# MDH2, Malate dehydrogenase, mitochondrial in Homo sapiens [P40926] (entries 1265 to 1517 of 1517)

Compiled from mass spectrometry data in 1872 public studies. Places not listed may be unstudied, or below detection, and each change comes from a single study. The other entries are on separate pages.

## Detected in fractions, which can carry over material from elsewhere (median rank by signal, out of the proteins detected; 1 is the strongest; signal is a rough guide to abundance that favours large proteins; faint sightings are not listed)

cerebral organoids, extracellular vesicles [#300 of 1300 (1 study)]
MDA-MB-231 cells, extracellular vesicles [#380 of 1900 (4 studies, 280 to 460)]
HEK293 cells, polysome fractions 9-10 [#470 of 2900 (1 study)]
ASC52telo cells, extracellular vesicles [#540 of 3700 (1 study)]
KBM-7 cells, chromatin [#500 of 3200 (1 study)]
BxPC-3 cells, extracellular vesicles (Homo sapiens with Rattus norvegicus) [#280 of 960 (1 study)]
lung, insoluble fraction [#330 of 1400 (1 study)]
K562 cells, lysosomal insoluble fraction [#540 of 3600 (1 study)]
PANC-1 cells, culture medium [#430 of 2200 (2 studies, 280 to 580)]
iPSC-derived cardiomyocytes, culture medium [#360 of 1500 (1 study)]
aorta, heparin cation exchange peak [#400 of 1900 (1 study)]
NBL-S cells, plasma membrane [#660 of 4800 (1 study)]
HEK293F cells, nucleus [#690 of 5100 (1 study)]
aorta, whole extract [#340 of 1200 (1 study)]
virions (Zaire ebolavirus with Homo sapiens) [#560 of 3300 (1 study)]
NGP cells, plasma membrane [#750 of 5500 (1 study)]
plasma cells, cell surface [#600 of 3500 (1 study)]
blood serum, depleted of abundant proteins [#360 of 1200 (1 study)]
Jurkat cells, nucleus [#460 of 1900 (1 study)]
K562 cells, extracellular vesicles [#440 of 1700 (2 studies, 240 to 630)]
HT-29 cells, extracellular vesicles [#520 of 2300 (1 study)]
appendix, lysosome-enriched fraction [#520 of 2100 (1 study)]
COLO 205 cells, extracellular vesicles [#520 of 2100 (1 study)]
primary NK cells, extracellular vesicles [#490 of 1700 (1 study)]
lung adenocarcinoma cell lines, membranes [#550 of 2200 (1 study)]
ARH-77 cells, cell surface [#590 of 2500 (1 study)]
A549 cells, early endosomes (Homo sapiens with Influenza A virus) [#1000 of 7400 (1 study)]
HCT116 cells, extracellular vesicles [#510 of 1800 (1 study)]
HEK293 cells, cytosol [#560 of 2200 (2 studies, 88 to 1000)]
KE-37 cells, centrosomes [#700 of 3000 (1 study)]
NLF cells, plasma membrane [#850 of 4300 (1 study)]
IMR-90 cells, insoluble fraction [#1100 of 7300 (1 study)]
fibroblasts, cytosol [#1000 of 6100 (1 study)]
HEK293T cells, extracellular vesicles [#870 of 4200 (1 study)]
Expi293F cells, extracellular vesicles [#770 of 2900 (1 study)]
fibroblasts, cytosol (Homo sapiens with Murine respirovirus) [#1100 of 5900 (1 study)]

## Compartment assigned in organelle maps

mitochondrion [U2OS cells, NCI-H1975 cells, NCI-H2009 cells, Flp-In 293 cells, MRC-5 cells, fibroblasts, HFFF2 cells, liver, HEK293 cells, SGBS adipocytes, THP-1 cells, iNeurons, iPSC-CMs, CFBE41o- cells, A549 cells]

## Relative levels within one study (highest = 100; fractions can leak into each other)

SK-BR-3 cells 100, HCC1569 cells 56, HCC1187 cells 50, HCC70 cells 48, down to HCC1937 cells 32
T47D cells 100, MCF7 cells 69, MDA-MB-157 cells 68, SUM149PT cells 63, down to HCC1143 cells 48
HCC2157 cells 100, HCC1599 cells 62, SUM185PE cells 61, BT-549 cells 58, down to MDA-MB-468 cells 43
hepatocytes 100, Kupffer cells 36, hepatic stellate cells 19, liver sinusoidal endothelial cells 13
HT-29 cells 100, induced pluripotent stem cells 58, RKO cells 55
A-498 cells 100, Caki-2 cells 75, ACHN cells 73, ECRF24 cells 48, down to Caki-1 cells 39
BV-173 cells cell surface 100, SEM cells cell surface 80, EBV B lymphoblastoid cells cell surface 64, SUP-B15 cells cell surface 62, down to KOPN-8 cells cell surface 9
HL-60 cells 100, NB4 cells 81, ME-1 cells 65, KG-1 cells 65, down to KG-1a cells 36
SK-MEL-3 cells 100, G-361 cells 56, SH-4 cells 55, SK-MEL-1 cells 47, down to RPMI-7951 cells 33
SU.86.86 cells 100, TT cells 71, KYSE-270 cells 64, COR-L24 cells 47
spinal cord 100, cerebral cortex 92, cerebellar cortex 69, striatum 65, down to lateral ganglionic eminence 44
Caco-2 cells membranes 100, SK-BR-3 cells membranes 65, PNT2 cells membranes 7
MKN cells 100, NUGC cells 71, HFE cells 36
fractions of trophectoderm stem cells: nanovesicles 100, whole 92, extracellular vesicles 39
SNU-182 cells 100, HuH-1 cells 88, PLC/PRF/5 cells 81, Hep3B cells 76, down to HLF cells 23
K562 cells 100, MCF7 cells 63, SK-MEL-2 cells 62, NCI-H2030 cells 55, down to LPS141 cells 27
SNU-182 cells 100, HuH-1 cells 89, PLC/PRF/5 cells 81, Hep3B cells 76, down to HLF cells 23
SH-SY5Y cells 100, NLF cells 51, NBL-S cells 34
OVSAHO cells 100, KURAMOCHI cells 84, NIH:OVCAR-3 cells 56, CaOV3 cells 48, down to ES-2 cells 18
bone marrow reticulocytes 100, reticulocytes 2
gastric tumor tissue 100, gastric tumor tissue immune cells 64, gastric tumor stroma 47
fractions of neural stem cells: cytosol 100, whole 97, nucleus 34
NOMO-1 cells 100, K562 cells 51, MOLM-16 cells 32
MCF10A cells 100, BT-549 cells 57, MDA-MB-231 cells 35
fractions of HEK293T cells: whole 100, microsomes 33, REEP5-positive ER membrane vesicles 25
fractions of HEK293T cells: whole 100, SEC61b-positive ER membrane vesicles 21, microsomes 18
fractions of aorta: whole extract 100, anion exchange late peak 40, anion exchange early peak 32
fractions of MDA-MB-231 cells: motile vesicles 100, blebbisomes 37, large extracellular vesicles 29, small extracellular vesicles 1

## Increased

human 1BR3-hTERT immortalized fibroblasts; 6 Gy irradiation (48 h) vs untreated, in PBRM1 knockout cells: 1.4-fold (n=2)
human 22Rv1 prostate cancer cells vs human RWPE-1 benign prostate epithelial cells; 22Rv1 prostate cancer cells vs benign RWPE-1 cells, both in MEM: 1.8-fold (n=3)
human A549 lung carcinoma cells (lysate); actinomycin D + nutlin-3a vs untreated: 1.6-fold (n=3)
adrenal gland tissue from children; adrenocortical tumour vs normal adrenal tissue: 1.5-fold (n=32)
human bone marrow-derived mesenchymal stromal cells expanded in culture; adipogenic differentiation (14 days) vs undifferentiated: 1.6-fold (n=5)
human bone marrow reticulocytes vs human circulating reticulocytes isolated from peripheral blood; bone marrow (immature) reticulocytes vs circulating reticulocytes: 54-fold (n=4)
cortical neurons differentiated from human induced pluripotent stem cells vs neural progenitor cells differentiated from human induced pluripotent stem cells; neurons vs neural progenitor cells: 1.7-fold (n=6)
10-week cortical organoids differentiated from human induced pluripotent stem cells vs human induced pluripotent stem cells (UCLiOO017-A-1 line); cortical organoids (IDMA medium) vs undifferentiated iPSCs: 3.4-fold (n=3)
10-week cortical organoids differentiated from human induced pluripotent stem cells vs human induced pluripotent stem cells (UCLiOO017-A-1 line); cortical organoids (BrainPhys medium) vs undifferentiated iPSCs: 4-fold (n=3)
cultured human cells; STM METTL3 inhibitor vs DMSO: 1.4-fold (n=4)
secreted proteins in serum-free culture supernatant of primary human dermal fibroblasts; P2 + P5 peptides vs untreated: quantified only in P2+P5 peptides (n=3)
human neocortex-derived neuroepithelial stem cell cultures; 30 days of differentiation vs undifferentiated stem cells: 1.8-fold (n=3)
human neocortex-derived neuroepithelial stem cell cultures; 60 days of differentiation vs undifferentiated stem cells: 2-fold (n=3)
human neocortex-derived neuroepithelial stem cell cultures; 120 days of differentiation vs undifferentiated stem cells: 2.3-fold (n=2)
adipocytes differentiated in culture from stromal vascular fraction cells of human subcutaneous adipose tissue; rosiglitazone vs solvent control: 4.1-fold (n=7)
conditioned medium of human DiFi colorectal cancer cells; 3D bioreactor vs 2D plate culture, exomeres: 2.2-fold (n=3)
conditioned medium of human DiFi colorectal cancer cells; 3D bioreactor vs 2D plate culture, supermeres: 2.7-fold (n=3)
laser-microdissected epithelial cells from human fallopian tube lesions and high-grade serous carcinoma; p53 signature vs FOXJ1-negative epithelium: 1.5-fold (n=5)
laser-microdissected epithelial cells from human fallopian tube lesions and high-grade serous carcinoma; invasive carcinoma vs FOXJ1-negative epithelium: 1.6-fold (n=6)
human HCC827 lung adenocarcinoma cells; gefitinib-resistant HCC827/GR vs parental HCC827: 2.7-fold (n=3)
human HEK293 wild-type cells; hypoxia (1% O2, 1 week) vs normoxia (21% O2): 1.6-fold (n=3)
culture medium of differentiated human HepaRG cells; 5 µM tebufenpyrad (24 h) vs DMSO solvent control: 1.8-fold (n=3)
culture medium of differentiated human HepaRG cells; 10 µM tebufenpyrad (24 h) vs DMSO solvent control: 2.4-fold (n=3)
human induced pluripotent stem cells undergoing hepatogenic differentiation; day 12 of HC3X differentiation vs day 0 undifferentiated: 1.7-fold (n=4)
human induced pluripotent stem cells undergoing hepatogenic differentiation; day 20 of HC3X differentiation vs day 0 undifferentiated: 2-fold (n=4)
human HMC3 microglial cells; narciclasine (24 h) vs DMSO: 1.7-fold (n=3)
human HMC3 microglial cells; Torin2 (24 h) vs DMSO: 1.6-fold (n=3)
human HT29 colorectal cancer cells; PHD2 and GSTP1 double knockout vs control: 1.6-fold (n=3)
human imBMEP-A immortalized bone marrow erythroid progenitor cells; day 7 vs day 0 of differentiation: 1.8-fold (n=8)
NP-40-insoluble fraction of human IMR90 lung fibroblasts; replicative senescent vs proliferative: 1.9-fold (n=4)
proliferative early-passage human IMR90 lung fibroblasts; Inflachromene (5 days) vs untreated: 1.5-fold (n=3)
induced hepatocytes differentiated from human iPSCs in culture vs human induced pluripotent stem cells; induced hepatocytes vs iPSCs, both control: 2.6-fold (n=5)
human iPSC-derived NGN2-induced glial-free excitatory neurons (igNeurons) differentiated from iPSCs; 9 days of differentiation vs undifferentiated iPSCs: 2-fold (n=3)
human iPSC-derived NGN2-induced glial-free excitatory neurons (igNeurons) differentiated from iPSCs; day 40 neurons vs undifferentiated iPSCs: 3.6-fold (n=3)
human iPSC-derived cells carrying doxycycline-inducible NGN2, cultured feeder-free; day 7 of neuronal induction vs undifferentiated iPSCs: 1.6-fold (n=3)
human iPSC-derived cells carrying doxycycline-inducible NGN2, cultured feeder-free; day 14 of neuronal induction vs undifferentiated iPSCs: 1.5-fold (n=3)
infrarenal abdominal aorta tissue from human adults; aneurysm tissue without thrombus vs control aorta: 1.8-fold (n=5)
small extracellular vesicles from the supernatant of human iPSC-derived astrocytes; JC polyomavirus infection (day 21) vs mock infection: 1.5-fold (n=4)
small extracellular vesicles from the supernatant of human iPSC-derived astrocytes; JC polyomavirus infection (day 28) vs mock infection: 1.8-fold (n=4)
human iPSC-derived cardiomyocytes; day 60 vs day 5 of maturation, wild type: 6.3-fold (n=3)
human iPSC-derived cardiomyocytes; day 60 vs day 5 of maturation, cTnC D65A mutant: 2.4-fold (n=3)
human KOLF2.1J iPSCs differentiated into neurons in culture; day 10 of neuronal differentiation vs undifferentiated iPSCs: 1.6-fold (n=5)
human KOLF2.1J iPSCs differentiated into neurons in culture; day 14 of neuronal differentiation vs undifferentiated iPSCs: 1.7-fold (n=5)
human KOLF2.1J iPSCs differentiated into neurons in culture; day 21 of neuronal differentiation vs undifferentiated iPSCs: 1.6-fold (n=5)
human KOLF2.1J iPSCs differentiated into neurons in culture; day 28 of neuronal differentiation vs undifferentiated iPSCs: 1.7-fold (n=5)
human NGN3-inducible iPSC-derived neurons (NGN3m line) differentiated in culture; day 5 vs day 3 of doxycycline-induced NGN3 differentiation: 1.7-fold (n=3)
human Ff-I01 iPSCs differentiated into hepatocyte-like cells in 2D culture; day 7 of differentiation vs day 0 iPSCs: 1.8-fold (n=3)
human Ff-I01 iPSCs differentiated into hepatocyte-like cells in 2D culture; day 11 of differentiation vs day 0 iPSCs: 1.6-fold (n=3)
human Ff-I01 iPSCs differentiated into hepatocyte-like cells in 2D culture; day 13 of differentiation vs day 0 iPSCs: 2.2-fold (n=3)
human Ff-I01 iPSCs differentiated into hepatocyte-like cells in 2D culture; day 17 of differentiation vs day 0 iPSCs: 4.7-fold (n=2)
human Ff-I01 iPSCs differentiated into hepatocyte-like cells in 2D culture; day 21 of differentiation vs day 0 iPSCs: 3.1-fold (n=3)
immortalized human KM155C25 skeletal muscle satellite cells; differentiation day 2 (48 h) vs proliferating myoblasts (day -1): 1.3-fold (n=3)
immortalized human KM155C25 skeletal muscle satellite cells; differentiation day 3 (72 h) vs proliferating myoblasts (day -1): 1.4-fold (n=3)
immortalized human KM155C25 skeletal muscle satellite cells; differentiation day 4 (96 h) vs proliferating myoblasts (day -1): 1.4-fold (n=3)
fresh-frozen tumour tissue from patients with liver or bile duct cancers; hepatocellular carcinoma vs intrahepatic cholangiocarcinoma on normal liver: 2-fold (n=6)
human LNCaP prostate cancer cells vs human RWPE-1 benign prostate epithelial cells; LNCaP prostate cancer cells vs benign RWPE-1 cells, both in MEM: 1.7-fold (n=3)
surgically resected lung tissue from lung adenocarcinoma patients; lung adenocarcinoma vs matched adjacent normal lung: 1.6-fold (n=22)
human MCF7 breast cancer cells; miR-200c knockout vs wild type, both treated with 5 µM doxorubicin for 6 h: 1.5-fold (n=3)
human MCF7 breast cancer cells; tamoxifen-resistant (TAMR) vs parental, both serum-starved and unstimulated: 1.5-fold (n=3)
human MDA-MB-231 breast cancer cells; palbociclib (7 days) vs DMSO, in serum-containing medium: 1.6-fold (n=2)
human MDA-MB-231 breast cancer cells; palbociclib (7 days) vs DMSO, serum-free medium for the last 24 h: 1.7-fold (n=3)
serum-free culture medium of human MDA-MB-231 breast cancer cells; palbociclib (7 days) vs DMSO: 2.3-fold (n=3)
human MDA-MB-231 triple-negative breast cancer cells; radioresistant vs parental (radiosensitive): 2-fold (n=3)
meningioma tumor tissue from patients; grade 2 vs grade 1 meningioma: 2.1-fold (n=5)
human MM.1S multiple myeloma cells; E14 (1 µM, 18 h) vs DMSO: 2.4-fold (n=4)
human MOLM-14 acute myeloid leukemia cells; 100 nM crenolanib vs DMSO control: 1.3-fold (n=3)
surface proteins of human monocyte-derived macrophages differentiated in culture from CD14+ blood monocytes; interferon gamma (M1 polarisation) vs M-CSF-only control: 1.4-fold (n=2)
primary human myotubes differentiated in culture from skeletal muscle myoblasts in serum-free medium; day 10 vs day 1 of differentiation, with IGF1: 1.6-fold (n=4)
pancreatic cells differentiated in vitro from human embryonic stem cell line HUES8; day 59 duct-like organoids vs day 13 pancreatic progenitors: 2-fold (n=3)
human PaTu-8902 pancreatic cancer cells; 500 nM brequinar (7 days) vs DMSO: 2-fold (n=3)
human PaTu-8902 pancreatic cancer cells; 5 uM brequinar (7 days) vs DMSO: 2.1-fold (n=3)
human PaTu-8988T pancreatic cancer cells; 5 uM brequinar (24 h) vs DMSO: 1.4-fold (n=3)
human ReNcell neural stem cells differentiated into neurons; day 18 vs day 0 of neuronal induction, 2D culture: 1.6-fold (n=2)
proteinase K-resistant amyloid-enriched pellet from human RT4 bladder cancer cells; formic acid vs water resuspension of the pellet: 4.3-fold (n=3)
human SH-SY5Y neuroblastoma cells; differentiation for 10 days vs undifferentiated, wild type: 1.9-fold (n=3)
vastus lateralis skeletal muscle of adult women; long-term endurance training vs untrained, in women: 1.3-fold (n=8)
patient-derived SU-DIPGXIII diffuse midline glioma cells; FB23-2 (8 µM, 24 h) vs DMSO: 1.8-fold (n=3)
human SW620 colorectal cancer cells; oxaliplatin vs untreated, both with OGT knockdown: 1.8-fold (n=3)
in vitro stimulated primary human T cells; chronic vs acute stimulation at day 8: 1.7-fold (n=3)
intact dorsal forebrain-enriched telencephalic organoids grown from human H9 embryonic stem cells; day 60 vs day 40: 1.3-fold (n=3)
human THP-1 cells; Semliki Forest virus infection vs mock: 1.6-fold (n=4)
PMA-differentiated human THP-1 macrophages; MVA infection (12 h) vs mock-infected (12 h): 1.4-fold (n=2)
PMA-differentiated human THP-1 macrophages; MVA infection with cytosine arabinoside (12 h) vs mock-infected (12 h): 1.3-fold (n=2)
PMA-differentiated human THP-1 macrophages vs human THP-1 cells; PMA-differentiated M0 macrophages vs undifferentiated THP-1 monocytes: 1.6-fold (n=3)
human TIG-3 diploid fibroblasts; c-Myc overexpression vs immortalized TS cells: 1.8-fold (n=4)
human UM-Chor1 chordoma cells expressing Cas9; TBXT-inhibiting DARPin D4 vs control DARPin E3_5, both with non-targeting sgRNA: 1.5-fold (n=3)
human UM-Chor1 chordoma cells expressing Cas9; TBXT-inhibiting DARPin D4 vs control DARPin E3_5, both with IGFBP3 knockout: 1.6-fold (n=3)
tissue-engineered human veins; reconditioning with whole blood vs decellularized: 4.2-fold (n=15)

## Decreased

large extracellular vesicles isolated from blood plasma of healthy adults; 7 days storage vs immediate processing, citrate tube: 11-fold (n=3)
human BT-549 breast cancer cells vs human MCF-10A breast epithelial cells; BT-549 triple-negative breast cancer cells vs non-tumorigenic MCF-10A cells: 1.7-fold (n=9)
engineered cardiac microtissues from human embryonic stem cell-derived cardiomyocytes and fibroblasts; hESC-macrophage engraftment vs no macrophages, day 3: 1.6-fold (n=7)
hepatic progenitor cells (day 9 of differentiation) derived from human embryonic stem cells; HNF4A DNA-binding domain deletion vs wild type, at day 9: 1.8-fold (n=4)
immature hepatocytes (day 16 of differentiation) derived from human embryonic stem cells; HNF4A DNA-binding domain deletion vs wild type, at day 16: 2.1-fold (n=4)
lysosomes isolated by Lyso-IP from human K562 CRISPRi cells (total lysosomal extract); MYLIP knockdown vs non-targeting control: 1.4-fold (n=3)
formalin-fixed paraffin-embedded kidney explant tissue from humans; diabetic kidney disease vs non-diseased kidney: 1.6-fold (n=5)
human KM-12 colorectal cancer cells; 100 nM CG-428 (2 h) vs DMSO: 1.7-fold (n=3)
membrane proteins from human lung adenocarcinoma cell lines; CL1-5 cell line vs CL1-0 cell line: 3.4-fold (n=3)
human MCF-7 breast cancer cells FACS-sorted from 3D spheroids; co-culture with neural progenitor cells vs spheroids alone: 1.4-fold (n=4)
human MCF7 breast cancer cells; long-term estrogen-deprived (LTED) vs parental, both serum-starved and unstimulated: 1.7-fold (n=3)
human MCF7 breast cancer cells; long-term estrogen-deprived (LTED) cells in their own estrogen-free medium vs parental cells in normal medium: 1.6-fold (n=3)
human MDA-MB-231 triple-negative breast cancer cells; TR-57 (150 nM, 48 h) vs DMSO vehicle: 2.4-fold (n=11)
human MDA-MB-231 breast cancer cells vs human MCF-10A breast epithelial cells; MDA-MB-231 triple-negative breast cancer cells vs non-tumorigenic MCF-10A cells: 2.8-fold (n=9)
formalin-fixed paraffin-embedded pancreas tissue from people; pancreatoblastoma vs normal: 1.5-fold (n=9)
normal skin tissue adjacent to keloid scars from patients; keloid scar vs adjacent normal skin: 1.7-fold (n=6)
full-thickness skin biopsies from leg wounds of healthy older adults; 2 days after wounding vs 1 day after wounding: 1.4-fold (n=14)
full-thickness skin biopsies from leg wounds of healthy older adults; 7 days after wounding vs 1 day after wounding: 1.4-fold (n=14)
sonicate fluid from arthroplasty components removed at revision surgery from people; periprosthetic joint infection vs non-infectious arthroplasty failure: 1.8-fold (n=24)
human pluripotent stem cells differentiating into cerebral organoids; 4 days vs 0 min of differentiation: 1.4-fold (n=4)
culture supernatant of human THP-1 cells; TNF plus cycloheximide (24 h) vs before treatment: 1.6-fold (n=4)
human TIG-3 diploid fibroblasts; hTERT and SV40 large/small T immortalization vs parental cells: 1.7-fold (n=4)
culture supernatant of human U937 cells; TNF plus Smac mimetic plus IDN-6556 (7 h) vs untreated: 2-fold (n=4)

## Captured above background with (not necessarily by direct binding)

anti-HA pull-downs of ER-enriched post-mitochondrial fractions from human A549 cells; calnexin-HA pull-down vs untagged-cell pull-down, mock-infected: 8-fold (n=6)
surface-biotinylated proteins from immortalized human astrocyte cell line; biotin-labelled surface pull-down vs no-biotin control: quantified only in Astro biotin (n=3)
co-immunoprecipitates from transfected human cells; IL-23alpha co-IP vs empty vector, both UV-irradiated: 4.2-fold (n=3)
streptavidin pull-downs of BN2-labeled proteins from human cells with doxycycline-inducible APEX2-ILK; APEX2-ILK induced vs not induced: 2.1-fold (n=3)
streptavidin pull-downs from human cultured cells expressing BirA*-Flag fusions; PHB2-BirA*-Flag pull-down vs BirA*-Flag alone: 15-fold (n=3)
streptavidin pull-downs of biotinylated proteins from human HCT116 cells; BioID2-CLUH vs GFP-BioID2: 13-fold (n=3)
streptavidin pull-downs of biotinylated proteins from human HCT116 cells expressing endogenous miniTurbo fusions; TOM20-miniTurbo BioID vs CPT1A-miniTurbo BioID control: 3.2-fold (n=2)
Strep-Tactin pull-downs from human HEK293 Flp-In T-REx cells stably expressing Strep-HA tagged bait proteins; PP1alpha pull-down vs GFP alone: 4.1-fold (n=3)
streptavidin pull-downs of biotin-labelled proteins from human HEK293 cells expressing mitochondrial matrix-targeted APEX2; MTS-APEX2 labelling pull-down vs negative control: 8.8-fold (n=3)
streptavidin pull-downs of miniTurbo proximity labelling in human Flp-In T-REx 293 cells; RIPK2-miniTurbo pull-down vs GFP-miniTurbo, both DMSO: 2.3-fold (n=3)
streptavidin pull-downs from human HEK293T cell lysate; Ap3A photoaffinity probe vs control compound con-1: 7.1-fold (n=3)
streptavidin pull-downs from human HEK293T cell lysate; Ap3A photoaffinity probe with UV vs without UV: 9.4-fold (n=3)
anti-GFP pull-downs from human HEK293T cells transiently expressing GFP-fusion proteins; GFP-TRIB2 pull-down vs GFP alone: 5.2-fold (n=3)
human HEK293T cells expressing EMC3-mScarlet epitope-tag constructs; ER-tag anti-HA IP vs control-tag IP: 42-fold (n=3)
anti-Migfilin or control IgG immunoprecipitates from human KP4 pancreatic cancer cells; anti-Migfilin pull-down vs control IgG pull-down: quantified only in Migfilin IP (n=3)
streptavidin pull-downs of cell-surface proximity-labelled human MEL562 melanoma cells; TLR7 probe vs IgG control: 8.2-fold (n=3)
anti-EVI1 immunoprecipitates from nuclear lysates of human MUTZ3 cells vs IgG control immunoprecipitates from nuclear lysates of human MUTZ3 cells; EVI1 IP vs IgG IP, in 4x PLDLS cells: quantified only in EVI1 IP PLDLS (n=3)
KMT2A-rearranged B-cell precursor acute lymphoblastic leukemia patient-derived xenograft cells isolated from spleens of NSG mice; surface biotinylation pull-down vs non-biotinylated control: quantified only in Biotinylated (n=11)
NeutrAvidin pull-downs from polarized human T84 cell monolayers on transwell inserts; basolateral biotinylated pull-down vs non-biotinylated background: 4.5-fold (n=4)
streptavidin pull-downs from human U87MG glioma cells; surface-biotinylated capture vs control capture, normoxia: quantified only in Surface normoxia (n=3)
streptavidin pull-downs from human U87MG glioma cells; surface-biotinylated capture vs control capture, hypoxia: quantified only in Surface hypoxia (n=3)
streptavidin pull-downs from human U87MG glioma cells; endocytosed biotinylated capture vs control capture, normoxia: quantified only in Endocytosed normoxia (n=3)

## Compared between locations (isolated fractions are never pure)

Homo sapiens A549 cells; late vs early endosomes, infected without amphotericin B: 1.9-fold higher (n=3)
guanidine-HCl extracts of thoracic aortic aneurysm tissue from patients; anion exchange late peak vs protein extract: 2.5-fold lower (n=3)
guanidine-HCl extracts of thoracic aortic aneurysm tissue from patients; anion exchange early peak vs protein extract: 3.4-fold lower (n=3)
extracellular vesicles isolated by density gradient from postmortem brain tissue of individuals with Alzheimer's disease; density fraction 4 (endo-lysosomal-enriched EVs) vs fraction 1 (plasma membrane-enriched EVs): 1.8-fold lower (n=8)
extracellular vesicles isolated by density gradient from postmortem brain tissue of individuals with Alzheimer's disease; density fraction 7 (mitochondria-enriched EVs) vs fraction 4 (endo-lysosomal-enriched EVs): 3.4-fold higher (n=8)
extracellular vesicles isolated by density gradient from postmortem brain tissue of individuals with Alzheimer's disease; density fraction 8 vs fraction 1: 3.2-fold higher (n=5)
archival FFPE triple-negative breast cancer tissue, laser-microdissected cellular neighborhoods; immune-enriched vs tumor-enriched cellular neighborhood: 2.2-fold lower (n=4)
Homo sapiens CD4+ T cells; membrane/organelle fraction vs cytosol, resting cells: 6-fold higher (n=3)
Homo sapiens; artery vs adjacent parenchyma, non-demented control: 2.2-fold lower (n=4)
cortical brain tissue of healthy adult humans; isolated cerebral vessels vs bulk cortical tissue: 3.1-fold lower (n=4)
Homo sapiens cultured cells; nucleus vs cytoplasm in mock-infected cells: 6.8-fold lower (n=4)
Homo sapiens; cultured fibroblasts vs cultured keratinocytes: 2.5-fold lower (n=5)
conditioned medium of human DiFi colorectal cancer cells; exomeres vs extracellular vesicle pellet, 2D culture: 3.2-fold higher (n=3)
conditioned medium of human DiFi colorectal cancer cells; supermeres vs extracellular vesicle pellet, 2D culture: 6-fold higher (n=3)
conditioned medium of human DiFi colorectal cancer cells; supermeres vs extracellular vesicle pellet, 3D culture: 3.8-fold higher (n=3)
conditioned medium of human DiFi colorectal cancer cells grown in a 3D hollow-fiber bioreactor; non-vesicular fraction vs small EVs: quantified only in Non-vesicular (n=4)
Homo sapiens foreskin fibroblasts; nuclear vs cytoplasmic fraction, mock-infected: 21-fold lower (n=3)
Homo sapiens; tumor cell regions vs cancer-associated fibroblast regions: 2.1-fold higher (n=3)
Homo sapiens HEK293 cells; cytosol vs whole cell lysate: 4.3-fold lower (n=3)
Homo sapiens HEK293F cells; nuclear fraction vs cytoplasmic fraction: 8.9-fold lower (n=4)
human HEK293T cells expressing cleavable epitope-tagged REEP5; microsomes vs cell lysate: 3.1-fold lower (n=3)
human HEK293T cells expressing cleavable epitope-tagged SEC61b; microsomes vs cell lysate: 5.6-fold lower (n=3)
Homo sapiens; hepatic stellate cells vs hepatocytes: 4.2-fold lower (n=3)
Homo sapiens; HT-29 cells vs iPSCs: 1.7-fold higher (n=3)
extracellular vesicles from conditioned medium of human Jurkat cells; 30,000 g pellet vs 10,000 g pellet: 3-fold lower (n=3)
extracellular vesicles from conditioned medium of human Jurkat cells; 100,000 g pellet vs 10,000 g pellet: 5.9-fold lower (n=3)
Homo sapiens; KURAMOCHI vs NIHOVCAR3 cells: 1.5-fold higher (n=6)
Homo sapiens; KURAMOCHI vs CAOV3 cells: 1.7-fold higher (n=6)
Homo sapiens; liver sinusoidal endothelial cells vs hepatocytes: 7.3-fold lower (n=3)
extracellular vesicles from human MDA-MB-231 breast cancer cells; MoVes vs small EVs: 84-fold higher (n=3)
human neural stem cells; nucleus vs whole cell input: 2.9-fold lower (n=4)
human neural stem cells; nucleus vs cytosol: 3-fold lower (n=4)
Homo sapiens; hSYN1::dTomato+ neurons vs SOX2::EGFP+ progenitors at day 60: 1.4-fold higher (n=3)
Homo sapiens; hSYN1::dTomato+ neurons vs SOX2::EGFP+ progenitors at day 90: 1.6-fold higher (n=3)
Homo sapiens; hSYN1::dTomato+ neurons vs SOX2::EGFP+ progenitors at day 120: 1.5-fold higher (n=3)
Homo sapiens; stroma vs tumor epithelium: 1.7-fold lower (n=15)
Homo sapiens prefrontal cortex; large EVs vs small EVs, both from non-demented controls: 11-fold higher (n=3, technical repeats)
Homo sapiens; SCC-25 cells vs HSC-6 cells: 2.2-fold higher (n=3)
Homo sapiens; skull vs pelvis: 1.6-fold higher (n=15)
Homo sapiens; subacromial bursa vs supraspinatus tendon: 2.1-fold higher (n=7)
human SW480 colorectal cancer cells; small extracellular vesicles vs cell lysate: 27-fold lower (n=3)
human SW480 colorectal cancer cells; large extracellular vesicles vs cell lysate: 7.6-fold lower (n=3)
human SW480 colorectal cancer cells; small membrane-bound remnants vs cell lysate: 2.9-fold lower (n=3)
human SW620 colorectal cancer cells; small extracellular vesicles vs cell lysate: 10-fold lower (n=3)
human SW620 colorectal cancer cells; large extracellular vesicles vs cell lysate: 3.4-fold lower (n=3)
human SW620 colorectal cancer cells; small membrane-bound remnants vs cell lysate: 2-fold lower (n=3)
Homo sapiens trophectoderm stem cells; extracellular vesicles vs whole cell lysate: 2.1-fold lower (n=6)
Homo sapiens; U-937 cells vs Jurkat cells: 2.4-fold higher (n=3, technical repeats)
laser-microdissected formalin-fixed post-mortem human brain tissue; white matter vs cortex in control brain: 2.2-fold lower (n=3)

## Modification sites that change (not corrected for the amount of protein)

K74 acetylation (P40926): human HAP1 cells; HDAC3 knockout with catalytically inactive HDAC3 vs wild type: 1.8-fold lower (n=3)
S18 phosphorylation (P40926): human retinal pigment epithelial cells; USP7 inhibitor (4 h) vs untreated: 3-fold higher (n=2)
S310 phosphorylation (P40926): human retinal pigment epithelial cells; USP7 inhibitor (2 h) vs untreated: 1.8-fold higher (n=3)
S310 phosphorylation (P40926): human retinal pigment epithelial cells; USP7 inhibitor (4 h) vs untreated: 3.2-fold higher (n=2)
S317 phosphorylation (P40926): human HepG2 cells; 10% serum (10 min) vs untreated: 4.5-fold lower (n=4)
S326 phosphorylation (P40926): human HepG2 cells; 10% serum (10 min) vs untreated: 13-fold higher (n=4)